# LManV – Alpha-mannosidase in Drosophila melanogaster

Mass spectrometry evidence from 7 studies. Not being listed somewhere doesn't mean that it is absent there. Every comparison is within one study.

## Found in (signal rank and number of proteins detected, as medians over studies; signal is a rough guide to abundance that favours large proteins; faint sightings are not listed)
* midgut [no. 90 of 1400 (2 studies, 59 to 120)]
* whole body [no. 850 of 4300 (2 studies, 730 to 970)]
* larva [no. 1800 of 5100 (2 studies, 420 to 3100)]
* prepupa [no. 3600 of 6900 (1 study)]

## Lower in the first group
* P. entomophila infection (6 h) vs uninfected — dissected guts of adult male Drosophila melanogaster — 2.1-fold (n=5)
* P. entomophila infection (16 h) vs uninfected — dissected guts of adult male Drosophila melanogaster — 4.6-fold (n=5)
* P. entomophila infection (16 h) vs uninfected — dissected guts of adult female Drosophila melanogaster — 16-fold (n=5)